**eif2s2, Eukaryotic translation initiation factor 2, subunit 2 beta, Danio rerio [F1Q8P7]**

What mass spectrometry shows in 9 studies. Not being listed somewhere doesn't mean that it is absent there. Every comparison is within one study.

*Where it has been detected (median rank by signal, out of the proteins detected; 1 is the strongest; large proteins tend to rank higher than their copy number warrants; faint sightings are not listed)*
PAC2 cells — #760 of 6400 (1 study)
liver — #820 of 5200 (1 study)
larva — #770 of 3700 (2 studies, 250 to 1300)
endothelial cells — #770 of 2000 (1 study)
larval trunk — #1500 of 5700 (1 study)
atrium — #1600 of 5300 (1 study)
ventricle — #1700 of 5000 (1 study)
eye — #1300 of 2700 (1 study)
sperm — #2100 of 4700 (1 study)